**NP_001182048 – protein disulfide-isomerase A6 precursor, Sus scrofa**

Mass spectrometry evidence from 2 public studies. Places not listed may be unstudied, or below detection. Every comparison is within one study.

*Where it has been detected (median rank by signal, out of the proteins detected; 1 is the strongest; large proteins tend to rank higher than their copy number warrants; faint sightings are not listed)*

* adenohypophysis  no. 100 of 2600 (1 study)
* liver  no. 130 of 1500 (1 study)

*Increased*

* adenohypophysis of 6-month-old pigs | GHR knockout vs wild type | 1.6x (n=4)